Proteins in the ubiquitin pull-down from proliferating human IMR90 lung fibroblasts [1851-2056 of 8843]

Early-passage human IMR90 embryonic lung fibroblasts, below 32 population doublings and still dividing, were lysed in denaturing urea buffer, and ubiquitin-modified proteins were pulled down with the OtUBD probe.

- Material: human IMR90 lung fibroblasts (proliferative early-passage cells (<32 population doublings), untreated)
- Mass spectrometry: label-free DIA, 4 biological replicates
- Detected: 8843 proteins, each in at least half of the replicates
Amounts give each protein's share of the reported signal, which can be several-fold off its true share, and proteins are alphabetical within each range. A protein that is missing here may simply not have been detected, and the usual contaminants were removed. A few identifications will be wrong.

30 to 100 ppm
A0A8I5KWQ7 (Krev interaction trapped protein 1); ABHD12 (Lysophosphatidylserine lipase ABHD12) [Q8N2K0]; ACAA2 (3-ketoacyl-CoA thiolase, mitochondrial) [P42765]; ACAD9 (Complex I assembly factor ACAD9, mitochondrial) [Q9H845]; ACOT9 (Acyl-coenzyme A thioesterase 9, mitochondrial) [Q9Y305]; ACOX1 (Peroxisomal acyl-coenzyme A oxidase 1) [Q15067]; ADD1 (Alpha-adducin) [P35611]; AFG2B (ATPase family gene 2 protein homolog B) [Q9BVQ7]; AKT1 (RAC-alpha serine/threonine-protein kinase) [P31749]; ALDH1B1 (Aldehyde dehydrogenase X, mitochondrial) [P30837]; ANKFY1 (Rabankyrin-5) [Q9P2R3]; ARFGEF2 (Brefeldin A-inhibited guanine nucleotide-exchange protein 2) [Q9Y6D5]; ARHGAP31 (Rho GTPase-activating protein 31) [Q2M1Z3]; ARHGEF2 (Rho guanine nucleotide exchange factor 2) [Q92974]; ASNS (Asparagine synthetase [glutamine-hydrolyzing]) [P08243]; ATP1B1 (Sodium/potassium-transporting ATPase subunit beta-1) [P05026]; ATP6V1H (V-type proton ATPase subunit H) [Q9UI12]; ATXN10 (Ataxin-10) [Q9UBB4]; ATXN2 (Ataxin 2) [A0A2R8Y5A6]; BAG6 (Large proline-rich protein BAG6) [P46379]; BCCIP (BRCA2 and CDKN1A-interacting protein) [Q9P287]; BCL2L13 (Bcl-2-like protein 13) [Q9BXK5]; BOLA2 (BolA-like protein 2) [Q9H3K6]; CAP2 (Adenylyl cyclase-associated protein 2) [P40123]; CARM1 (Histone-arginine methyltransferase CARM1) [Q86X55]; CEP290 (Centrosomal protein 290) [A0A6Q8PGB1]; CKS2 (Cyclin-dependent kinases regulatory subunit 2) [P33552]; COPS8 (COP9 signalosome complex subunit 8) [Q99627]; COX7A2 (Cytochrome c oxidase subunit 7A2, mitochondrial) [P14406].
CPT2 (Carnitine O-palmitoyltransferase 2, mitochondrial) [P23786]; CRIP2 (Cysteine-rich protein 2) [P52943]; CSK (Tyrosine-protein kinase CSK) [P41240]; CSNK2A2 (Casein kinase II subunit alpha') [P19784]; CUL2 (Cullin-2) [Q13617]; CUL3 (Cullin-3) [Q13618]; CYB5B (Cytochrome b5 type B) [O43169]; DCTD (Deoxycytidylate deaminase) [P32321]; DCTN3 (Dynactin subunit 3) [O75935]; DCXR (L-xylulose reductase) [Q7Z4W1]; DDX18 (ATP-dependent RNA helicase DDX18) [Q9NVP1]; DDX59 (Probable ATP-dependent RNA helicase DDX59) [Q5T1V6]; DENR (Density-regulated protein) [O43583]; DHCR7 (7-dehydrocholesterol reductase) [Q9UBM7]; DHFR (Dihydrofolate reductase) [P00374]; DIAPH1 (Protein diaphanous homolog 1) [O60610]; DIAPH2 (Protein diaphanous homolog 2) [O60879]; DKC1 (H/ACA ribonucleoprotein complex subunit DKC1) [O60832]; DLAT (Dihydrolipoyllysine-residue acetyltransferase component of pyruvate dehydrogenase complex, mitochondrial) [P10515]; DNAJA2 (DnaJ homolog subfamily A member 2) [O60884]; DNAJB4 (DnaJ homolog subfamily B member 4) [Q9UDY4]; DNPEP (Aspartyl aminopeptidase) [Q9ULA0]; DRAP1 (Dr1-associated corepressor) [Q14919]; DYNLL2 (Dynein light chain 2, cytoplasmic) [Q96FJ2]; ECHDC1 (Ethylmalonyl-CoA decarboxylase) [Q9NTX5]; ECI2 (Enoyl-CoA delta isomerase 2) [O75521]; EDC4 (Enhancer of mRNA-decapping protein 4) [Q6P2E9]; EMC1 (ER membrane protein complex subunit 1) [Q8N766]; EPHX1 (Epoxide hydrolase 1) [P07099].
EPS8 (Epidermal growth factor receptor kinase substrate 8) [Q12929]; EXOC3 (Exocyst complex component 3) [O60645]; EXTL2 (Exostosin-like 2) [Q9UBQ6]; FABP4 (Fatty acid-binding protein, adipocyte) [P15090]; FAM98B (Protein FAM98B) [Q52LJ0]; FARSA (Phenylalanine--tRNA ligase alpha subunit) [Q9Y285]; FBLIM1 (Filamin-binding LIM protein 1) [Q8WUP2]; FDXR (NADPH:adrenodoxin oxidoreductase, mitochondrial) [P22570]; FMNL2 (Formin-like protein 2) [Q96PY5]; FRMD8 (FERM domain-containing protein 8) [Q9BZ67]; FXN (Frataxin, mitochondrial) [Q16595]; GFUS (GDP-L-fucose synthase) [Q13630]; GIPC1 (PDZ domain-containing protein GIPC1) [O14908]; GMPPA (Mannose-1-phosphate guanylyltransferase regulatory subunit alpha) [Q96IJ6]; GNL1 (Guanine nucleotide-binding protein-like 1) [P36915]; GOLGA2 (Golgin A2) [A0A8J9BZL8]; GTF2I (General transcription factor II-I) [P78347]; GULP1 (PTB domain-containing engulfment adapter protein 1) [H7BZV7]; HAT1 (Histone acetyltransferase type B catalytic subunit) [O14929]; HAUS6 (HAUS augmin-like complex subunit 6) [Q7Z4H7]; HAUS8 (HAUS augmin-like complex subunit 8) [Q9BT25]; HDGFL2 (Hepatoma-derived growth factor-related protein 2) [Q7Z4V5]; HEBP1 (Heme-binding protein 1) [Q9NRV9]; HGS (Hepatocyte growth factor-regulated tyrosine kinase substrate) [O14964]; HIBADH (3-hydroxyisobutyrate dehydrogenase, mitochondrial) [P31937]; HMOX2 (Heme oxygenase 2) [P30519]; IAH1 (Isoamyl acetate-hydrolyzing esterase 1 homolog) [Q2TAA2]; IDI1 (Isopentenyl-diphosphate Delta-isomerase 1) [Q13907]; ISG15 (Ubiquitin-like protein ISG15) [P05161].
ITGA6 (Integrin alpha-6) [P23229]; JUP (Junction plakoglobin) [P14923]; KLF16 (Krueppel-like factor 16) [Q9BXK1]; KRT8 (Keratin, type II cytoskeletal 8) [P05787]; LAMC1 (Laminin subunit gamma-1) [P11047]; LAS1L (Ribosomal biogenesis protein LAS1L) [Q9Y4W2]; LEO1 (RNA polymerase-associated protein LEO1) [Q8WVC0]; LMF2 (Lipase maturation factor 2) [Q9BU23]; LSG1 (Large subunit GTPase 1 homolog) [Q9H089]; LUZP1 (Leucine zipper protein 1) [Q86V48]; MAVS (Mitochondrial antiviral-signaling protein) [Q7Z434]; MCU (Calcium uniporter protein, mitochondrial) [Q8NE86]; ME2 (NAD-dependent malic enzyme, mitochondrial) [P23368]; MEMO1 (Protein MEMO1) [Q9Y316]; MGLL (Monoglyceride lipase) [Q99685]; MINK1 (Misshapen-like kinase 1) [Q8N4C8]; MNAT1 (CDK-activating kinase assembly factor MAT1) [P51948]; MPC1 (Mitochondrial pyruvate carrier 1) [Q9Y5U8]; MPST (3-mercaptopyruvate sulfurtransferase) [P25325]; MRC2 (C-type mannose receptor 2) [Q9UBG0]; MTA2 (Metastasis-associated protein MTA2) [O94776]; NAPG (Gamma-soluble NSF attachment protein) [Q99747]; NCBP1 (Nuclear cap-binding protein subunit 1) [Q09161]; NCSTN (Nicastrin) [Q92542]; NDUFV1 (NADH dehydrogenase [ubiquinone] flavoprotein 1, mitochondrial) [P49821]; NEK7 (Serine/threonine-protein kinase Nek7) [Q8TDX7]; NEMF (Ribosome quality control complex subunit NEMF) [O60524]; NENF (Neudesin) [Q9UMX5]; NEPRO (Nucleolus and neural progenitor protein) [Q6NW34].
NEXN (Nexilin) [Q0ZGT2]; NLN (Neurolysin, mitochondrial) [Q9BYT8]; NMT1 (Glycylpeptide N-tetradecanoyltransferase 1) [P30419]; NPLOC4 (Nuclear protein localization protein 4 homolog) [Q8TAT6]; NSFL1C (NSFL1 cofactor p47) [Q9UNZ2]; P3H3 (Prolyl 3-hydroxylase 3) [Q8IVL6]; P3H4 (Endoplasmic reticulum protein SC65) [Q92791]; PDCD6 (Programmed cell death protein 6) [O75340]; PDCL3 (Phosducin-like protein 3) [Q9H2J4]; PDE4DIP (Myomegalin) [Q5VU43]; PDGFRB (Platelet-derived growth factor receptor beta) [P09619]; PDLIM2 (PDZ and LIM domain protein 2) [Q96JY6]; PFAS (Phosphoribosylformylglycinamidine synthase) [O15067]; PFDN1 (Prefoldin subunit 1) [O60925]; PGM1 (Phosphoglucomutase-1) [P36871]; PGM2 (Phosphopentomutase) [Q96G03]; PHF6 (PHD finger protein 6) [Q8IWS0]; PLBD2 (Putative phospholipase B-like 2) [Q8NHP8]; PLRG1 (Pleiotropic regulator 1) [O43660]; POR (NADPH--cytochrome P450 reductase) [P16435]; PPIL2 (RING-type E3 ubiquitin-protein ligase PPIL2) [Q13356]; PPM1A (Protein phosphatase 1A) [P35813]; PPP1R10 (Serine/threonine-protein phosphatase 1 regulatory subunit 10) [Q96QC0]; PRPF4 (U4/U6 small nuclear ribonucleoprotein Prp4) [O43172]; PRRC2C (Protein PRRC2C) [Q9Y520]; PTDSS1 (Phosphatidylserine synthase 1) [P48651]; PYGL (Glycogen phosphorylase, liver form) [P06737]; RB1 (Retinoblastoma-associated protein) [P06400]; RBM12 (RNA-binding protein 12) [Q9NTZ6].
RBM42 (RNA-binding protein 42) [Q9BTD8]; RBMS2 (RNA-binding motif, single-stranded-interacting protein 2) [Q15434]; RCN2 (Reticulocalbin-2) [Q14257]; RFC2 (Replication factor C subunit 2) [P35250]; RPE (Ribulose-phosphate 3-epimerase) [Q96AT9]; RPL36A (Large ribosomal subunit protein eL42) [P83881]; RRP12 (RRP12-like protein) [Q5JTH9]; RRS1 (Ribosome biogenesis regulatory protein homolog) [Q15050]; RWDD1 (RWD domain-containing protein 1) [Q9H446]; SAFB (Scaffold attachment factor B1) [Q15424]; SDF2 (Stromal cell-derived factor 2) [Q99470]; SDHB (Succinate dehydrogenase [ubiquinone] iron-sulfur subunit, mitochondrial) [P21912]; SEC24A (Protein transport protein Sec24A) [O95486]; SEC63 (Translocation protein SEC63 homolog) [Q9UGP8]; SERPINB2 (Plasminogen activator inhibitor 2) [P05120]; SF3A2 (Splicing factor 3A subunit 2) [Q15428]; SGTA (Small glutamine-rich tetratricopeptide repeat-containing protein alpha) [O43765]; SKIC8 (Superkiller complex protein 8) [Q9GZS3]; SLC25A13 (Electrogenic aspartate/glutamate antiporter SLC25A13, mitochondrial) [Q9UJS0]; SLC30A1 (Proton-coupled zinc antiporter SLC30A1) [Q9Y6M5]; SLC39A7 (Zinc transporter SLC39A7) [Q92504]; SMC1A (Structural maintenance of chromosomes protein 1A) [Q14683]; SNRNP40 (U5 small nuclear ribonucleoprotein 40 kDa protein) [Q96DI7]; SNRPF (Small nuclear ribonucleoprotein F) [P62306]; SORD (Sorbitol dehydrogenase) [Q00796]; SRSF5 (Serine/arginine-rich splicing factor 5) [Q13243]; SSH1 (Protein phosphatase Slingshot homolog 1) [Q8WYL5]; STAT3 (Signal transducer and activator of transcription 3) [P40763]; SUCLA2 (Succinate--CoA ligase [ADP-forming] subunit beta, mitochondrial) [Q9P2R7].
TAF3 (Transcription initiation factor TFIID subunit 3) [Q5VWG9]; TBL2 (Transducin beta-like protein 2) [Q9Y4P3]; TCEA1 (Transcription elongation factor A protein 1) [P23193]; THOC2 (THO complex subunit 2) [Q8NI27]; TIAL1 (Nucleolysin TIAR) [Q01085]; TIMM50 (Mitochondrial import inner membrane translocase subunit TIM50) [Q3ZCQ8]; TMEM165 (Putative divalent cation/proton antiporter TMEM165) [Q9HC07]; TNC (Tenascin) [P24821]; TNFRSF1A (Tumor necrosis factor receptor superfamily member 1A) [P19438]; TNKS1BP1 (182 kDa tankyrase-1-binding protein) [Q9C0C2]; TNS1 (Tensin-1) [A0A2R8Y4T1]; TOMM70 (Mitochondrial import receptor subunit TOM70) [O94826]; TOP2A (DNA topoisomerase 2-alpha) [P11388]; TRAPPC3 (Trafficking protein particle complex subunit 3) [O43617]; TRHDE (Thyrotropin-releasing hormone-degrading ectoenzyme) [Q9UKU6]; TRIM24 (Transcription intermediary factor 1-alpha) [O15164]; TRMT5 (tRNA (guanine(37)-N(1))-methyltransferase) [Q32P41]; TTC9C (Tetratricopeptide repeat protein 9C) [Q8N5M4]; URB1 (Nucleolar pre-ribosomal-associated protein 1) [O60287]; USP7 (Ubiquitin carboxyl-terminal hydrolase 7) [Q93009]; VPS18 (Vacuolar protein sorting-associated protein 18 homolog) [Q9P253]; VPS25 (Vacuolar protein-sorting-associated protein 25) [Q9BRG1]; WDR36 (WD repeat-containing protein 36) [Q8NI36]; WDR6 (tRNA (34-2'-O)-methyltransferase regulator WDR6) [Q9NNW5]; WDR77 (Methylosome protein WDR77) [Q9BQA1]; WLS (Protein wntless homolog) [Q5T9L3]; XPOT (Exportin-T) [O43592]; YIF1B (Protein YIF1B) [Q5BJH7]; YIPF5 (Protein YIPF5) [Q969M3].
YME1L1 (ATP-dependent zinc metalloprotease YME1L1) [Q96TA2]; ZMPSTE24 (CAAX prenyl protease 1 homolog) [O75844]; ZNF326 (DBIRD complex subunit ZNF326) [Q5BKZ1].